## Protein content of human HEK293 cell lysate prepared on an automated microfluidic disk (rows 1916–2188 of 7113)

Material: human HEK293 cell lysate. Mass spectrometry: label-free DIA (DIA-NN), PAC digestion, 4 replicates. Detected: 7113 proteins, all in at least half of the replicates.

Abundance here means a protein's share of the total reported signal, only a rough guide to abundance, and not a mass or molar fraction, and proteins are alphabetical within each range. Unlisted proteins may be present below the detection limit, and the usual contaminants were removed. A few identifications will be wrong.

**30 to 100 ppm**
{"Gene name": "ABRAXAS2", "Accession": "Q15018"}
{"Gene name": "ACAD9", "Accession": "Q9H845"}
{"Gene name": "ACOT1", "Accession": "Q86TX2"}
{"Gene name": "ACTR10", "Accession": "Q9NZ32"}
{"Gene name": "ADD1", "Accession": "P35611"}
{"Gene name": "ADD3", "Accession": "Q9UEY8"}
{"Gene name": "ADPRS", "Accession": "Q9NX46"}
{"Gene name": "AGL", "Accession": "P35573"}
{"Gene name": "ALDH1A2", "Accession": "O94788"}
{"Gene name": "ALDH3A2", "Accession": "P51648"}
{"Gene name": "ALG9", "Accession": "Q9H6U8"}
{"Gene name": "ANAPC7", "Accession": "Q9UJX3"}
{"Gene name": "ANXA4", "Accession": "P09525"}
{"Gene name": "AP1M1", "Accession": "Q9BXS5"}
{"Gene name": "AP2A2", "Accession": "O94973"}
{"Gene name": "AP3D1", "Accession": "O14617"}
{"Gene name": "AP3S1", "Accession": "Q92572"}
{"Gene name": "ARID3B", "Accession": "Q8IVW6"}
{"Gene name": "ARID4B", "Accession": "Q4LE39"}
{"Gene name": "ARMT1", "Accession": "Q9H993"}
{"Gene name": "ARPC2", "Accession": "O15144"}
{"Gene name": "ASPSCR1", "Accession": "Q9BZE9"}
{"Gene name": "ATAD1", "Accession": "Q8NBU5"}
{"Gene name": "ATG3", "Accession": "Q9NT62"}
{"Gene name": "ATP5PF", "Accession": "P18859"}
{"Gene name": "ATXN10", "Accession": "Q9UBB4"}
{"Gene name": "BAZ1B", "Accession": "Q9UIG0"}
{"Gene name": "BCAS2", "Accession": "O75934"}
{"Gene name": "BCL7A", "Accession": "Q4VC05"}
{"Gene name": "BLVRA", "Accession": "P53004"}
{"Gene name": "BRD3", "Accession": "Q15059"}
{"Gene name": "BUB1", "Accession": "O43683"}
{"Gene name": "BUD31", "Accession": "P41223"}
{"Gene name": "CBX8", "Accession": "Q9HC52"}
{"Gene name": "CD99", "Accession": "P14209"}
{"Gene name": "CDIPT", "Accession": "O14735"}
{"Gene name": "CDKN2A", "Accession": "P42771"}
{"Gene name": "CELF1", "Accession": "Q92879"}
{"Gene name": "CEP290", "Accession": "O15078"}
{"Gene name": "CFAP20", "Accession": "Q9Y6A4"}
{"Gene name": "CGGBP1", "Accession": "Q9UFW8"}
{"Gene name": "CIAO2B", "Accession": "Q9Y3D0"}
{"Gene name": "CIT", "Accession": "O14578"}
{"Gene name": "CNOT3", "Accession": "O75175"}
{"Gene name": "COASY", "Accession": "Q13057"}
{"Gene name": "COLGALT1", "Accession": "Q8NBJ5"}
{"Gene name": "COMT", "Accession": "P21964"}
{"Gene name": "COPE", "Accession": "O14579"}
{"Gene name": "COPS2", "Accession": "P61201"}
{"Gene name": "COQ9", "Accession": "O75208"}
{"Gene name": "COTL1", "Accession": "Q14019"}
{"Gene name": "CPSF1", "Accession": "Q10570"}
{"Gene name": "CPSF2", "Accession": "Q9P2I0"}
{"Gene name": "CSNK2A2", "Accession": "P19784"}
{"Gene name": "CSNK2B", "Accession": "P67870"}
{"Gene name": "CTNND1", "Accession": "O60716"}
{"Gene name": "CYB5A", "Accession": "P00167"}
{"Gene name": "DCPS", "Accession": "Q96C86"}
{"Gene name": "DCTN4", "Accession": "Q9UJW0"}
{"Gene name": "DDRGK1", "Accession": "Q96HY6"}
{"Gene name": "DDX24", "Accession": "Q9GZR7"}
{"Gene name": "DDX39A", "Accession": "O00148"}
{"Gene name": "DDX52", "Accession": "Q9Y2R4"}
{"Gene name": "DESI1", "Accession": "Q6ICB0"}
{"Gene name": "DHX16", "Accession": "O60231"}
{"Gene name": "DMAP1", "Accession": "Q9NPF5"}
{"Gene name": "DNAAF5", "Accession": "Q86Y56"}
{"Gene name": "DNTTIP2", "Accession": "Q5QJE6"}
{"Gene name": "DPP3", "Accession": "Q9NY33"}
{"Gene name": "DUSP12", "Accession": "Q9UNI6"}
{"Gene name": "DVL2", "Accession": "O14641"}
{"Gene name": "ECI2", "Accession": "O75521"}
{"Gene name": "EED", "Accession": "O75530"}
{"Gene name": "EHD1", "Accession": "Q9H4M9"}
{"Gene name": "EIF2B3", "Accession": "Q9NR50"}
{"Gene name": "EIF3M", "Accession": "Q7L2H7"}
{"Gene name": "ELAC2", "Accession": "Q9BQ52"}
{"Gene name": "ELP1", "Accession": "O95163"}
{"Gene name": "EMC8", "Accession": "O43402"}
{"Gene name": "EPS15", "Accession": "P42566"}
{"Gene name": "ESYT1", "Accession": "Q9BSJ8"}
{"Gene name": "EXOC7", "Accession": "Q9UPT5"}
{"Gene name": "FANCI", "Accession": "Q9NVI1"}
{"Gene name": "FDX1", "Accession": "P10109"}
{"Gene name": "FKBP5", "Accession": "Q13451"}
{"Gene name": "FLAD1", "Accession": "Q8NFF5"}
{"Gene name": "GBE1", "Accession": "Q04446"}
{"Gene name": "GCLC", "Accession": "P48506"}
{"Gene name": "GGPS1", "Accession": "O95749"}
{"Gene name": "GINS3", "Accession": "Q9BRX5"}
{"Gene name": "GMPPA", "Accession": "Q96IJ6"}
{"Gene name": "GNG5", "Accession": "P63218"}
{"Gene name": "GNPNAT1", "Accession": "Q96EK6"}
{"Gene name": "GORASP2", "Accession": "Q9H8Y8"}
{"Gene name": "GPHN", "Accession": "Q9NQX3"}
{"Gene name": "GPKOW", "Accession": "Q92917"}
{"Gene name": "GTPBP1", "Accession": "O00178"}
{"Gene name": "HEBP2", "Accession": "Q9Y5Z4"}
{"Gene name": "HELLS", "Accession": "Q9NRZ9"}
{"Gene name": "HEXB", "Accession": "P07686"}
{"Gene name": "HEXIM1", "Accession": "O94992"}
{"Gene name": "HIRIP3", "Accession": "Q9BW71"}
{"Gene name": "HMOX2", "Accession": "P30519"}
{"Gene name": "HSPA14", "Accession": "Q0VDF9"}
{"Gene name": "HTT", "Accession": "P42858"}
{"Gene name": "IDH3B", "Accession": "O43837"}
{"Gene name": "IDH3G", "Accession": "P51553"}
{"Gene name": "IGBP1", "Accession": "P78318"}
{"Gene name": "ILVBL", "Accession": "A1L0T0"}
{"Gene name": "IMPA2", "Accession": "O14732"}
{"Gene name": "IPO8", "Accession": "O15397"}
{"Gene name": "IPO9", "Accession": "Q96P70"}
{"Gene name": "IRF2BP1", "Accession": "Q8IU81"}
{"Gene name": "ITGA6", "Accession": "P23229"}
{"Gene name": "ITGA7", "Accession": "Q13683"}
{"Gene name": "ITSN2", "Accession": "Q9NZM3"}
{"Gene name": "IVD", "Accession": "P26440"}
{"Gene name": "KIF11", "Accession": "P52732"}
{"Gene name": "KIF2A", "Accession": "O00139"}
{"Gene name": "KIFBP", "Accession": "Q96EK5"}
{"Gene name": "KRI1", "Accession": "Q8N9T8"}
{"Gene name": "KSR1", "Accession": "Q8IVT5"}
{"Gene name": "LARP4B", "Accession": "Q92615"}
{"Gene name": "LEO1", "Accession": "Q8WVC0"}
{"Gene name": "LIG3", "Accession": "P49916"}
{"Gene name": "LIN28B", "Accession": "Q6ZN17"}
{"Gene name": "LRPAP1", "Accession": "P30533"}
{"Gene name": "LSM1", "Accession": "O15116"}
{"Gene name": "LSR", "Accession": "Q86X29"}
{"Gene name": "MACROD1", "Accession": "Q9BQ69"}
{"Gene name": "MAGT1", "Accession": "Q9H0U3"}
{"Gene name": "MCC", "Accession": "P23508"}
{"Gene name": "MCRIP1", "Accession": "C9JLW8"}
{"Gene name": "MIA3", "Accession": "Q5JRA6"}
{"Gene name": "MIOS", "Accession": "Q9NXC5"}
{"Gene name": "MIX23", "Accession": "Q4VC31"}
{"Gene name": "MOV10", "Accession": "Q9HCE1"}
{"Gene name": "MRPL15", "Accession": "Q9P015"}
{"Gene name": "MRPL21", "Accession": "Q7Z2W9"}
{"Gene name": "MRPL39", "Accession": "Q9NYK5"}
{"Gene name": "MRPL43", "Accession": "Q8N983"}
{"Gene name": "MRPL46", "Accession": "Q9H2W6"}
{"Gene name": "MRPL50", "Accession": "Q8N5N7"}
{"Gene name": "MRPS16", "Accession": "Q9Y3D3"}
{"Gene name": "MRPS18B", "Accession": "Q9Y676"}
{"Gene name": "MRPS21", "Accession": "P82921"}
{"Gene name": "MRPS30", "Accession": "Q9NP92"}
{"Gene name": "MRPS31", "Accession": "Q92665"}
{"Gene name": "MRPS33", "Accession": "Q9Y291"}
{"Gene name": "MRPS7", "Accession": "Q9Y2R9"}
{"Gene name": "MYDGF", "Accession": "Q969H8"}
{"Gene name": "MYEF2", "Accession": "Q9P2K5"}
{"Gene name": "MYO9B", "Accession": "Q13459"}
{"Gene name": "NAA25", "Accession": "Q14CX7"}
{"Gene name": "NAA35", "Accession": "Q5VZE5"}
{"Gene name": "NCBP2", "Accession": "P52298"}
{"Gene name": "NCLN", "Accession": "Q969V3"}
{"Gene name": "NDRG3", "Accession": "Q9UGV2"}
{"Gene name": "NDUFA10", "Accession": "O95299"}
{"Gene name": "NDUFA6", "Accession": "P56556"}
{"Gene name": "NDUFB9", "Accession": "Q9Y6M9"}
{"Gene name": "NDUFS2", "Accession": "O75306"}
{"Gene name": "NDUFS6", "Accession": "O75380"}
{"Gene name": "NDUFS8", "Accession": "O00217"}
{"Gene name": "NDUFV3", "Accession": "P56181"}
{"Gene name": "NECAP2", "Accession": "Q9NVZ3"}
{"Gene name": "NELFB", "Accession": "Q8WX92"}
{"Gene name": "NELFE", "Accession": "P18615"}
{"Gene name": "NHLRC2", "Accession": "Q8NBF2"}
{"Gene name": "NKAP", "Accession": "Q8N5F7"}
{"Gene name": "NLE1", "Accession": "Q9NVX2"}
{"Gene name": "NOB1", "Accession": "Q9ULX3"}
{"Gene name": "NOMO1", "Accession": "Q15155"}
{"Gene name": "NT5C", "Accession": "Q8TCD5"}
{"Gene name": "NTHL1", "Accession": "P78549"}
{"Gene name": "NTMT1", "Accession": "Q9BV86"}
{"Gene name": "NUCB2", "Accession": "P80303"}
{"Gene name": "NUDCD3", "Accession": "Q8IVD9"}
{"Gene name": "NUDT19", "Accession": "A8MXV4"}
{"Gene name": "NUFIP2", "Accession": "Q7Z417"}
{"Gene name": "NUP107", "Accession": "P57740"}
{"Gene name": "NUP88", "Accession": "Q99567"}
{"Gene name": "NVL", "Accession": "O15381"}
{"Gene name": "NXF1", "Accession": "Q9UBU9"}
{"Gene name": "OGA", "Accession": "O60502"}
{"Gene name": "OGDH", "Accession": "Q02218"}
{"Gene name": "OSBP", "Accession": "P22059"}
{"Gene name": "OSGEP", "Accession": "Q9NPF4"}
{"Gene name": "PACSIN2", "Accession": "Q9UNF0"}
{"Gene name": "PALS2", "Accession": "Q9NZW5"}
{"Gene name": "PAPOLA", "Accession": "P51003"}
{"Gene name": "PAPSS1", "Accession": "O43252"}
{"Gene name": "PDLIM3", "Accession": "Q53GG5"}
{"Gene name": "PEF1", "Accession": "Q9UBV8"}
{"Gene name": "PEPD", "Accession": "P12955"}
{"Gene name": "PFKM", "Accession": "P08237"}
{"Gene name": "PGM3", "Accession": "O95394"}
{"Gene name": "PHAX", "Accession": "Q9H814"}
{"Gene name": "PICALM", "Accession": "Q13492"}
{"Gene name": "PITRM1", "Accession": "Q5JRX3"}
{"Gene name": "PMPCA", "Accession": "Q10713"}
{"Gene name": "PNO1", "Accession": "Q9NRX1"}
{"Gene name": "PPM1F", "Accession": "P49593"}
{"Gene name": "PPME1", "Accession": "Q9Y570"}
{"Gene name": "PRAF2", "Accession": "O60831"}
{"Gene name": "PRKAR1A", "Accession": "P10644"}
{"Gene name": "PRP4K", "Accession": "Q13523"}
{"Gene name": "PRR14L", "Accession": "Q5THK1"}
{"Gene name": "PSMB3", "Accession": "P49720"}
{"Gene name": "PUS7", "Accession": "Q96PZ0"}
{"Gene name": "RAB24", "Accession": "Q969Q5"}
{"Gene name": "RAB4A", "Accession": "P20338"}
{"Gene name": "RAB5B", "Accession": "P61020"}
{"Gene name": "RABIF", "Accession": "P47224"}
{"Gene name": "RALA", "Accession": "P11233"}
{"Gene name": "RANBP9", "Accession": "Q96S59"}
{"Gene name": "RBFOX2", "Accession": "O43251"}
{"Gene name": "RBM22", "Accession": "Q9NW64"}
{"Gene name": "RECQL", "Accession": "P46063"}
{"Gene name": "REEP5", "Accession": "Q00765"}
{"Gene name": "RELA", "Accession": "Q04206"}
{"Gene name": "RFC3", "Accession": "P40938"}
{"Gene name": "RTF1", "Accession": "Q92541"}
{"Gene name": "SARS2", "Accession": "Q9NP81"}
{"Gene name": "SCML2", "Accession": "Q9UQR0"}
{"Gene name": "SDF2L1", "Accession": "Q9HCN8"}
{"Gene name": "SEC16A", "Accession": "O15027"}
{"Gene name": "SEC24C", "Accession": "P53992"}
{"Gene name": "SLC25A10", "Accession": "Q9UBX3"}
{"Gene name": "SLC25A4", "Accession": "P12235"}
{"Gene name": "SLC35A4", "Accession": "L0R6Q1"}
{"Gene name": "SMARCA4", "Accession": "P51532"}
{"Gene name": "SMG8", "Accession": "Q8ND04"}
{"Gene name": "SMIM12", "Accession": "Q96EX1"}
{"Gene name": "SNRNP40", "Accession": "Q96DI7"}
{"Gene name": "SNX6", "Accession": "Q9UNH7"}
{"Gene name": "SPART", "Accession": "Q8N0X7"}
{"Gene name": "SREK1", "Accession": "Q8WXA9"}
{"Gene name": "SRP19", "Accession": "P09132"}
{"Gene name": "SUGP2", "Accession": "Q8IX01"}
{"Gene name": "SUMO3", "Accession": "P55854"}
{"Gene name": "SUPV3L1", "Accession": "Q8IYB8"}
{"Gene name": "SWAP70", "Accession": "Q9UH65"}
{"Gene name": "SYNE2", "Accession": "Q8WXH0"}
{"Gene name": "SYNGR2", "Accession": "O43760"}
{"Gene name": "TBRG4", "Accession": "Q969Z0"}
{"Gene name": "TESC", "Accession": "Q96BS2"}
{"Gene name": "THUMPD1", "Accession": "Q9NXG2"}
{"Gene name": "THYN1", "Accession": "Q9P016"}
{"Gene name": "TIMM8B", "Accession": "Q9Y5J9"}
{"Gene name": "TKFC", "Accession": "Q3LXA3"}
{"Gene name": "TMEM230", "Accession": "Q96A57"}
{"Gene name": "TMEM30A", "Accession": "Q9NV96"}
{"Gene name": "TPP2", "Accession": "P29144"}
{"Gene name": "TRIM65", "Accession": "Q6PJ69"}
{"Gene name": "TWF1", "Accession": "Q12792"}
{"Gene name": "TWF2", "Accession": "Q6IBS0"}
{"Gene name": "UBE2E2", "Accession": "Q96LR5"}
{"Gene name": "UBE2T", "Accession": "Q9NPD8"}
{"Gene name": "UBXN4", "Accession": "Q92575"}
{"Gene name": "UIMC1", "Accession": "Q96RL1"}
{"Gene name": "UNG", "Accession": "P13051"}
{"Gene name": "UTP14A", "Accession": "Q9BVJ6"}
{"Gene name": "UTRN", "Accession": "P46939"}
{"Gene name": "VAMP3", "Accession": "Q15836"}
{"Gene name": "WASF2", "Accession": "Q9Y6W5"}
{"Gene name": "WNK1", "Accession": "Q9H4A3"}
{"Gene name": "XAB2", "Accession": "Q9HCS7"}
{"Gene name": "XPA", "Accession": "P23025"}
{"Gene name": "YY1", "Accession": "P25490"}
{"Gene name": "ZDHHC3", "Accession": "Q9NYG2"}
{"Gene name": "ZFR", "Accession": "Q96KR1"}
{"Gene name": "ZNF318", "Accession": "Q5VUA4"}